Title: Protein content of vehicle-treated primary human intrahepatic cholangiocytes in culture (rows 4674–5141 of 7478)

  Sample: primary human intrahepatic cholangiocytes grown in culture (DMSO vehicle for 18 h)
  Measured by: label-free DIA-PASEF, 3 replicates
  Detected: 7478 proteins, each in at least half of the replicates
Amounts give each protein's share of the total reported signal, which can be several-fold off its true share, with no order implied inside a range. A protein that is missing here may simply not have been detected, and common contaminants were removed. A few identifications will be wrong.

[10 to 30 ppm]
gene,name
ABCB6,ATP-binding cassette sub-family B member 6
ABHD11,sn-1-specific diacylglycerol lipase ABHD11
ACADS,"Short-chain specific acyl-CoA dehydrogenase, mitochondrial"
ACBD5,Acyl-CoA-binding domain-containing protein 5
ACBD6,Acyl-CoA-binding domain-containing protein 6
ACSF2,"Medium-chain acyl-CoA ligase ACSF2, mitochondrial"
ACVR1,Activin receptor type-1
ADAMTS2,A disintegrin and metalloproteinase with thrombospondin motifs 2
ADGRE2,Adhesion G protein-coupled receptor E2
AGO1,Protein argonaute-1
AGTPBP1,Cytosolic carboxypeptidase 1
ALKBH3,Alpha-ketoglutarate-dependent dioxygenase alkB homolog 3
ALKBH5,RNA demethylase ALKBH5
AMMECR1,Nuclear protein AMMECR1
ANAPC5,Anaphase-promoting complex subunit 5
ANK3,Ankyrin-3
ANO6,Anoctamin-6
ANTXR1,Anthrax toxin receptor 1
AP1S2,AP-1 complex subunit sigma-2
APBB1,Amyloid beta precursor protein binding family B member 1
APBB2,Amyloid beta precursor protein binding family B member 2
APOBEC3G,DNA dC->dU-editing enzyme APOBEC-3G
ARB2A,Cotranscriptional regulator ARB2A
ARHGAP12,Rho GTPase-activating protein 12
ARHGAP35,Rho GTPase-activating protein 35
ARIH2,E3 ubiquitin-protein ligase ARIH2
ARMC10,Armadillo repeat-containing protein 10
ARMCX2,Armadillo repeat-containing X-linked protein 2
ASB1,Ankyrin repeat and SOCS box protein 1
ATG101,Autophagy-related protein 101
ATG13,Autophagy-related protein 13
ATG2B,Autophagy-related protein 2 homolog B
ATP7A,Copper-transporting ATPase 1
ATP9A,Probable phospholipid-transporting ATPase IIA
ATRN,Attractin
ATXN3,Ataxin-3
B4GALT4,"Beta-1,4-galactosyltransferase 4"
B4GALT5,"Beta-1,4-galactosyltransferase 5"
BAG1,BAG family molecular chaperone regulator 1
BAK1,Bcl-2 homologous antagonist/killer
BAZ2A,Bromodomain adjacent to zinc finger domain protein 2A
BDH1,"D-beta-hydroxybutyrate dehydrogenase, mitochondrial"
BET1,BET1 homolog
BET1L,BET1-like protein
BLOC1S1,Biogenesis of lysosome-related organelles complex 1 subunit 1
BLOC1S4,Biogenesis of lysosome-related organelles complex 1 subunit 4
BLTP3B,Bridge-like lipid transfer protein family member 3B
BOLA3,BolA-like protein 3
BPTF,Nucleosome-remodeling factor subunit BPTF
BRAT1,Integrator complex assembly factor BRAT1
BTN2A1,Butyrophilin subfamily 2 member A1
BTN3A3,Butyrophilin subfamily 3 member A3
BUD13,BUD13 homolog
C19orf12,Protein C19orf12
C1orf50,Uncharacterized protein C1orf50
C2CD2,C2 domain-containing protein 2
C3,Complement C3
C7orf25,UPF0415 protein C7orf25
CALB2,Calretinin
CAMKK2,Calcium/calmodulin-dependent protein kinase kinase 2
CAMSAP2,Calmodulin-regulated spectrin-associated protein 2
CCBE1,Collagen and calcium-binding EGF domain-containing protein 1
CCDC12,Coiled-coil domain-containing protein 12
CCDC71L,Coiled-coil domain-containing protein 71L
CCDC90B,"Coiled-coil domain-containing protein 90B, mitochondrial"
CD46,Membrane cofactor protein
CDA,Cytidine deaminase
CDK12,Cyclin-dependent kinase 12
CDK5RAP1,Mitochondrial tRNA methylthiotransferase CDK5RAP1
CDYL,Chromodomain Y-like protein
CEP41,Centrosomal protein of 41 kDa
CEP43,Centrosomal protein 43
CEP55,Centrosomal protein of 55 kDa
CEP97,Centrosomal protein of 97 kDa
CERT1,Ceramide transfer protein
CFDP1,Craniofacial development protein 1
CGGBP1,CGG triplet repeat-binding protein 1
CHAF1A,Chromatin assembly factor 1 subunit A
CHCHD1,Small ribosomal subunit protein mS37
CHCHD2,Coiled-coil-helix-coiled-coil-helix domain-containing protein 2
CHCHD6,MICOS complex subunit MIC25
CHM,Rab proteins geranylgeranyltransferase component A 1
CHURC1,Protein Churchill
CKS1B,Cyclin-dependent kinases regulatory subunit 1
CLDND1,Claudin domain-containing protein 1
CLK3,Dual specificity protein kinase CLK3
CNOT4,CCR4-NOT transcription complex subunit 4
COIL,Coilin
COPZ2,Coatomer subunit zeta-2
CPA4,Carboxypeptidase A4
CPEB2,Cytoplasmic polyadenylation element-binding protein 2
CRELD1,Protein disulfide isomerase CRELD1
CRNKL1,Crooked neck-like protein 1
CRYL1,Lambda-crystallin homolog
CTDNEP1,CTD nuclear envelope phosphatase 1
CTDSP1,Carboxy-terminal domain RNA polymerase II polypeptide A small phosphatase 1
CUEDC2,CUE domain-containing protein 2
CUL7,Cullin-7
CYLD,Ubiquitin carboxyl-terminal hydrolase CYLD
D2HGDH,"D-2-hydroxyglutarate dehydrogenase, mitochondrial"
DAPK1,Death-associated protein kinase 1
DBR1,Lariat debranching enzyme
DDA1,DET1- and DDB1-associated protein 1
DDX60,Probable ATP-dependent RNA helicase DDX60
DGLUCY,"D-glutamate cyclase, mitochondrial"
DHRS7B,Dehydrogenase/reductase SDR family member 7B
DHTKD1,2-oxoadipate dehydrogenase complex component E1
DIPK2A,Divergent protein kinase domain 2A
DMAP1,DNA methyltransferase 1-associated protein 1
DMD,Dystrophin
DNAAF10,Dynein axonemal assembly factor 10
DNAJC5,DnaJ homolog subfamily C member 5
DNAL1,Dynein axonemal light chain 1
DNTTIP1,Deoxynucleotidyltransferase terminal-interacting protein 1
DOCK6,Dedicator of cytokinesis protein 6
DPH5,Diphthine methyl ester synthase
DTNBP1,Dysbindin
DVL1,Segment polarity protein dishevelled homolog DVL-1
DYM,Dymeclin
DYNLT3,Dynein light chain Tctex-type 3
DYRK1A,Dual specificity tyrosine-phosphorylation-regulated kinase 1A
ECM1,Extracellular matrix protein 1
EEF1AKMT2,EEF1A lysine methyltransferase 2
EFEMP1,EGF-containing fibulin-like extracellular matrix protein 1
ELOA,Elongin-A
ELP6,Elongator complex protein 6
EP400,E1A-binding protein p400
EPHB4,Ephrin type-B receptor 4
FADD,FAS-associated death domain protein
FAM136A,Protein FAM136A
FARS2,"Phenylalanine--tRNA ligase, mitochondrial"
FAT1,Protocadherin Fat 1
FBXO30,F-box only protein 30
FBXO9,F-box only protein 9
FBXW9,F-box/WD repeat-containing protein 9
FCHO2,F-BAR domain only protein 2
FCHSD1,F-BAR and double SH3 domains protein 1
FIBP,Acidic fibroblast growth factor intracellular-binding protein
FLCN,Folliculin
FMNL1,Formin-like protein 1
FOSL2,Fos-related antigen 2
FOXRED1,FAD-dependent oxidoreductase domain-containing protein 1
FPGS,"Folylpolyglutamate synthase, mitochondrial"
FRMD8,FERM domain-containing protein 8
FUNDC2,FUN14 domain-containing protein 2
FZD1,Frizzled-1
GATB,"Glutamyl-tRNA(Gln) amidotransferase subunit B, mitochondrial"
GBP2,Guanylate-binding protein 2
GCFC2,Intron Large complex component GCFC2
GDE1,Glycerophosphodiester phosphodiesterase 1
GEMIN2,Gem-associated protein 2
GEMIN6,Gem-associated protein 6
GGA2,ADP-ribosylation factor-binding protein GGA2
GGA3,ADP-ribosylation factor-binding protein GGA3
GLUL,Glutamine synthetase
GNB1L,Guanine nucleotide-binding protein subunit beta-like protein 1
GOLGA1,Golgin subfamily A member 1
GPATCH4,G patch domain-containing protein 4
GPX7,Glutathione peroxidase 7
GTF2A2,Transcription initiation factor IIA subunit 2
GTF2E2,Transcription initiation factor IIE subunit beta
GTF2H2,General transcription factor IIH subunit 2
GTF2H3,General transcription factor IIH subunit 3
HAUS2,HAUS augmin-like complex subunit 2
HAX1,HCLS1-associated protein X-1
HDHD5,Haloacid dehalogenase-like hydrolase domain-containing 5
HFE,Hereditary hemochromatosis protein
HINT3,Adenosine 5'-monophosphoramidase HINT3
HIRA,Protein HIRA
HLA-E,"HLA class I histocompatibility antigen, alpha chain E"
HLTF,Helicase-like transcription factor
HMCES,Abasic site processing protein HMCES
HSD17B11,Estradiol 17-beta-dehydrogenase 11
HSPG2,Basement membrane-specific heparan sulfate proteoglycan core protein
IBA57,"Iron-sulfur cluster assembly factor IBA57, mitochondrial"
IFT20,Intraflagellar transport protein 20 homolog
IL13RA1,Interleukin-13 receptor subunit alpha-1
IMP4,U3 small nucleolar ribonucleoprotein protein IMP4
INTS10,Integrator complex subunit 10
INTS14,Integrator complex subunit 14
INTS2,Integrator complex subunit 2
INTS7,Integrator complex subunit 7
IRAK4,Interleukin-1 receptor-associated kinase 4
IRF2BP1,Interferon regulatory factor 2-binding protein 1
IRF9,Interferon regulatory factor 9
ITM2C,Integral membrane protein 2C
ITPK1,Inositol-tetrakisphosphate 1-kinase
JCAD,Junctional cadherin 5-associated protein
JUND,Transcription factor JunD
KATNAL1,Katanin p60 ATPase-containing subunit A-like 1
KCTD3,BTB/POZ domain-containing protein KCTD3
KDELR3,ER lumen protein-retaining receptor 3
KEAP1,Kelch-like ECH-associated protein 1
KIAA0319L,Dyslexia-associated protein KIAA0319-like protein
KIN,DNA/RNA-binding protein KIN17
LAMA5,Laminin subunit alpha-5
LDAF1,Lipid droplet assembly factor 1
LDLRAP1,Low density lipoprotein receptor adapter protein 1
LMBR1,Limb region 1 protein homolog
LMBRD1,Lysosomal cobalamin transport escort protein LMBD1
LONP2,"Lon protease homolog 2, peroxisomal"
LRP8,Low-density lipoprotein receptor-related protein 8
MACO1,Macoilin
MAEA,E3 ubiquitin-protein transferase MAEA
MAGED1,Melanoma-associated antigen D1
MAML2,Mastermind-like protein 2
MAP1LC3A,Microtubule-associated protein 1 light chain 3 alpha
MAP4K5,Mitogen-activated protein kinase kinase kinase kinase 5
MAPK8,Mitogen-activated protein kinase 8
MARS2,"Methionine--tRNA ligase, mitochondrial"
MBD1,Methyl-CpG-binding domain protein 1
MCCC1,"Methylcrotonoyl-CoA carboxylase subunit alpha, mitochondrial"
MECR,"Enoyl-[acyl-carrier-protein] reductase, mitochondrial"
MED17,Mediator of RNA polymerase II transcription subunit 17
MED18,Mediator of RNA polymerase II transcription subunit 18
MED24,Mediator of RNA polymerase II transcription subunit 24
MED8,Mediator of RNA polymerase II transcription subunit 8
MFAP1,Microfibrillar-associated protein 1
MGME1,Mitochondrial genome maintenance exonuclease 1
Mgu,Uroporphyrinogen-III synthase
MICOS13,MICOS complex subunit MIC13
MKLN1,Muskelin
MLLT11,Protein AF1q
MMAA,"Methylmalonic aciduria type A protein, mitochondrial"
MMGT1,ER membrane protein complex subunit 5
MNAT1,CDK-activating kinase assembly factor MAT1
MPHOSPH8,M-phase phosphoprotein 8
MRPL35,Large ribosomal subunit protein bL35m
MRPL52,Large ribosomal subunit protein mL52
MRPS10,Small ribosomal subunit protein uS10m
MRPS12,Small ribosomal subunit protein uS12m
MRPS17,Small ribosomal subunit protein uS17m
MRPS33,Small ribosomal subunit protein mS33
MT-CYB,Cytochrome b
MT-ND1,NADH-ubiquinone oxidoreductase chain 1
MT1A,Metallothionein-1A
MT1F,Metallothionein-1F
MTIF2,"Translation initiation factor IF-2, mitochondrial"
MTM1,Myotubularin
MTMR12,Myotubularin-related protein 12
MTRR,Methionine synthase reductase
NCBP3,Nuclear cap-binding protein subunit 3
NCKIPSD,NCK-interacting protein with SH3 domain
NDE1,Nuclear distribution protein nudE homolog 1
NDFIP1,NEDD4 family-interacting protein 1
NDFIP2,NEDD4 family-interacting protein 2
NDUFAF1,"Complex I intermediate-associated protein 30, mitochondrial"
NDUFAF5,"Arginine-hydroxylase NDUFAF5, mitochondrial"
NEDD1,Protein NEDD1
NES,Nestin
NFKBIB,NF-kappa-B inhibitor beta
NLRX1,NLR family member X1
NMT2,Glycylpeptide N-tetradecanoyltransferase 2
NOM1,Nucleolar MIF4G domain-containing protein 1
NPEPL1,Probable aminopeptidase NPEPL1
NRAS,GTPase NRas
NRBP2,Nuclear receptor-binding protein 2
NSD2,Histone-lysine N-methyltransferase NSD2
NSMAF,Protein FAN
NSUN4,5-cytosine rRNA methyltransferase NSUN4
NUB1,NEDD8 ultimate buster 1
NUBP2,Cytosolic Fe-S cluster assembly factor NUBP2
NUDT4B/NUDT4,Diphosphoinositol polyphosphate phosphohydrolase NUDT4B
NVL,Nuclear valosin-containing protein-like
OCC1,Overexpressed in colon carcinoma 1 protein
OSBPL10,Oxysterol-binding protein-related protein 10
OSBPL1A,Oxysterol-binding protein-related protein 1
OSTM1,Osteopetrosis-associated transmembrane protein 1
OXR1,Oxidation resistance protein 1
P2RX4,P2X purinoceptor 4
PARD3,Partitioning defective 3 homolog
PARG,Poly(ADP-ribose) glycohydrolase
PCBD2,Pterin-4-alpha-carbinolamine dehydratase 2
PCCA,"Propionyl-CoA carboxylase alpha chain, mitochondrial"
PCDHGA6,Protocadherin gamma-A6
PDCD2L,Programmed cell death protein 2-like
PDCD4,Programmed cell death protein 4
PDE4DIP,Myomegalin
PDZD8,PDZ domain-containing protein 8
PEX13,Peroxisomal membrane protein PEX13
PHF23,PHD finger protein 23
PHKA1,"Phosphorylase b kinase regulatory subunit alpha, skeletal muscle isoform"
PHKG2,"Phosphorylase b kinase gamma catalytic chain, liver/testis isoform"
PIGU,GPI-anchor transamidase component PIGU
PIK3CA,"Phosphatidylinositol 4,5-bisphosphate 3-kinase catalytic subunit alpha isoform"
PIK3R1,Phosphatidylinositol 3-kinase regulatory subunit alpha
PIK3R2,Phosphatidylinositol 3-kinase regulatory subunit beta
PIP4P1,"Type 1 phosphatidylinositol 4,5-bisphosphate 4-phosphatase"
PKD2,Polycystin-2
PLAUR,Urokinase plasminogen activator surface receptor
PLEKHM2,Pleckstrin homology domain-containing family M member 2
PLGRKT,Plasminogen receptor (KT)
PNKD,Probable thioesterase PNKD
PNPLA2,Patatin-like phospholipase domain-containing protein 2
PODN,Podocan
POLA1,DNA polymerase alpha catalytic subunit
POLD2,DNA polymerase delta subunit 2
POLG,DNA polymerase subunit gamma-1
POLR1D,DNA-directed RNA polymerases I and III subunit RPAC2
POLR2K,"DNA-directed RNA polymerases I, II, and III subunit RPABC4"
POLR3H,DNA-directed RNA polymerase III subunit RPC8
POLRMT,"DNA-directed RNA polymerase, mitochondrial"
PPAN,Suppressor of SWI4 1 homolog
PPOX,Protoporphyrinogen oxidase
PPP1R14B,Protein phosphatase 1 regulatory subunit 14B
PPP2R5B,Serine/threonine-protein phosphatase 2A 56 kDa regulatory subunit beta isoform
PPP3CB,Serine/threonine-protein phosphatase 2B catalytic subunit beta isoform
PROSER2,Proline and serine-rich protein 2
PRUNE2,Protein prune homolog 2
PSEN2,Presenilin-2
PTPRK,Receptor-type tyrosine-protein phosphatase kappa
RAB24,Ras-related protein Rab-24
RAB6B,Ras-related protein Rab-6B
RABGAP1L,Rab GTPase-activating protein 1-like
RBM22,Pre-mRNA-splicing factor RBM22
RBM6,RNA-binding protein 6
RBMXL1,"RNA binding motif protein, X-linked-like-1"
RBP1,Retinol-binding protein 1
RBPJ,Recombining binding protein suppressor of hairless
RCE1,CAAX prenyl protease 2
REXO4,RNA exonuclease 4
RFX1,MHC class II regulatory factor RFX1
RING1,E3 ubiquitin-protein ligase RING1
RINT1,RAD50-interacting protein 1
RIOK1,Serine/threonine-protein kinase RIO1
RMDN2,Regulator of microtubule dynamics protein 2
RNASEH2A,Ribonuclease H2 subunit A
RNASEH2C,Ribonuclease H2 subunit C
RNF113A,E3 ubiquitin-protein ligase RNF113A
RNF13,E3 ubiquitin-protein ligase RNF13
RNF2,E3 ubiquitin-protein ligase RING2
RPP30,Ribonuclease P protein subunit p30
RPS6KC1,Ribosomal protein S6 kinase delta-1
RRP7A,Ribosomal RNA-processing protein 7 homolog A
SCAF1,"Splicing factor, arginine/serine-rich 19"
SCAF11,Protein SCAF11
SCAF4,SR-related and CTD-associated factor 4
SCARF2,Scavenger receptor class F member 2
SCO2,"Protein SCO2 homolog, mitochondrial"
SCRN2,Secernin-2
SCRN3,Secernin-3
SEC11C,Signal peptidase complex catalytic subunit SEC11C
SFN,14-3-3 protein sigma
SFXN2,Sideroflexin-2
SGK1,Serine/threonine-protein kinase Sgk1
SH3PXD2A,SH3 and PX domain-containing protein 2A
SHTN1,Shootin-1
SIRPA,Tyrosine-protein phosphatase non-receptor type substrate 1
SLC12A7,Solute carrier family 12 member 7
SLC25A44,Solute carrier family 25 member 44
SLC2A6,"Solute carrier family 2, facilitated glucose transporter member 6"
SLC39A6,Zinc transporter ZIP6
SLC4A2,Anion exchange protein 2
SLMAP,Sarcolemmal membrane-associated protein
SMARCA2,SWI/SNF-related matrix-associated actin-dependent regulator of chromatin subfamily A member 2
SMARCD1,SWI/SNF-related matrix-associated actin-dependent regulator of chromatin subfamily D member 1
SMC6,Structural maintenance of chromosomes protein 6
SMG6,Telomerase-binding protein EST1A
SMYD3,Histone-lysine N-methyltransferase SMYD3
SNAP25,Synaptosomal-associated protein 25
SNCG,Gamma-synuclein
SNX7,Sorting nexin-7
SPC24,Kinetochore protein Spc24
SPC25,Kinetochore protein Spc25
SPIN1,Spindlin-1
SPON2,Spondin-2
SRBD1,S1 RNA-binding domain-containing protein 1
SRR,Serine racemase
ST3GAL5,"Lactosylceramide alpha-2,3-sialyltransferase"
STAMBPL1,AMSH-like protease
STING1,Stimulator of interferon genes protein
STK26,Serine/threonine-protein kinase 26
STK38L,Serine/threonine-protein kinase 38-like
STOML1,Stomatin-like protein 1
SUCO,SUN domain-containing ossification factor
SUN1,SUN domain-containing protein 1
SYNGR2,Synaptogyrin-2
SYNJ2,Synaptojanin-2
SYNRG,Synergin gamma
SYTL2,Synaptotagmin-like protein 2
TACC3,Transforming acidic coiled-coil-containing protein 3
TANK,TRAF family member-associated NF-kappa-B activator
TARBP1,tRNA (guanosine(18)-2'-O)-methyltransferase TARBP1
TARBP2,RISC-loading complex subunit TARBP2
TBC1D24,TBC1 domain family member 24
TBC1D7,TBC1 domain family member 7
TBCK,TBC domain-containing protein kinase-like protein
TDP1,Tyrosyl-DNA phosphodiesterase 1
TEAD1,Transcriptional enhancer factor TEF-1
TEP1,Telomerase protein component 1
TFB1M,"Dimethyladenosine transferase 1, mitochondrial"
TFPI,Tissue factor pathway inhibitor
TGFB2,Transforming growth factor beta-2 proprotein
TGFBR1,TGF-beta receptor type-1
TIMM9,Mitochondrial import inner membrane translocase subunit Tim9
TMA16,Translation machinery-associated protein 16
TMEM11,"Transmembrane protein 11, mitochondrial"
TMEM115,Transmembrane protein 115
TMEM181,Transmembrane protein 181
TMEM201,Transmembrane protein 201
TMEM209,Transmembrane protein 209
TMEM248,Transmembrane protein 248
TMEM258,Dolichyl-diphosphooligosaccharide--protein glycosyltransferase subunit TMEM258
TMEM259,Membralin
TMEM63A,Mechanosensitive cation channel TMEM63A
TMEM65,Transmembrane protein 65
TMUB1,Transmembrane and ubiquitin-like domain-containing protein 1
TNPO2,Transportin-2
TOX4,TOX high mobility group box family member 4
TP53BP2,Apoptosis-stimulating of p53 protein 2
TRAPPC10,Trafficking protein particle complex subunit 10
TRAPPC11,Trafficking protein particle complex subunit 11
TRAPPC12,Trafficking protein particle complex subunit 12
TRAPPC13,Trafficking protein particle complex subunit 13
TRAPPC2/TRAPPC2B,Trafficking protein particle complex subunit 2
TRAPPC2L,Trafficking protein particle complex subunit 2-like protein
TRAPPC6B,Trafficking protein particle complex subunit 6B
TRIM13,E3 ubiquitin-protein ligase TRIM13
TRIM33,E3 ubiquitin-protein ligase TRIM33
TRIM38,E3 ubiquitin-protein ligase TRIM38
TRPA1,Transient receptor potential cation channel subfamily A member 1
TRPM4,Transient receptor potential cation channel subfamily M member 4
TRRAP,Transformation/transcription domain-associated protein
TSC1,Hamartin
TTC17,Tetratricopeptide repeat protein 17
TTC39C,Tetratricopeptide repeat protein 39C
TTC5,Tetratricopeptide repeat protein 5
TUBB2B,Tubulin beta-2B chain
TUBGCP4,Gamma-tubulin complex component 4
TVP23C/TVP23B,Golgi apparatus membrane protein TVP23 homolog C
TXN2,"Thioredoxin, mitochondrial"
UBE2J2,Ubiquitin-conjugating enzyme E2 J2
UBR5,E3 ubiquitin-protein ligase UBR5
UEVLD,Ubiquitin-conjugating enzyme E2 variant 3
UQCC1,Ubiquinol-cytochrome c reductase complex assembly factor 1
USP19,Ubiquitin carboxyl-terminal hydrolase 19
USP25,Ubiquitin carboxyl-terminal hydrolase 25
USP40,Ubiquitin carboxyl-terminal hydrolase 40
UTP6,U3 small nucleolar RNA-associated protein 6 homolog
VMA22,Vacuolar ATPase assembly protein VMA22
VPS37C,Vacuolar protein sorting-associated protein 37C
VPS41,Vacuolar protein sorting-associated protein 41 homolog
VPS8,Vacuolar protein sorting-associated protein 8 homolog
VWA5A,von Willebrand factor A domain-containing protein 5A
WARS2,"Tryptophan--tRNA ligase, mitochondrial"
WDFY3,WD repeat and FYVE domain-containing protein 3
WDR13,WD repeat-containing protein 13
WDR7,WD repeat-containing protein 7
WDR70,WD repeat-containing protein 70
WIZ,Protein Wiz
WRAP53,Telomerase Cajal body protein 1
WWC2,Protein WWC2
WWC3,Protein WWC3
XPC,DNA repair protein complementing XP-C cells
YES1,Tyrosine-protein kinase Yes
ZC3HAV1L,Zinc finger CCCH-type antiviral protein 1-like
ZFAND1,AN1-type zinc finger protein 1
ZFAND6,AN1-type zinc finger protein 6
ZFPL1,Zinc finger protein-like 1
ZKSCAN1,Zinc finger protein with KRAB and SCAN domains 1
ZMAT2,Zinc finger matrin-type protein 2
ZNF330,Zinc finger protein 330
ZNF593,Zinc finger protein 593
ZNFX1,NFX1-type zinc finger-containing protein 1
ZNG1B/ZNG1A,Zinc-regulated GTPase metalloprotein activator 1B
ZNHIT2,Zinc finger HIT domain-containing protein 2
ZSWIM8,Zinc finger SWIM domain-containing protein 8
ZWILCH,Protein zwilch homolog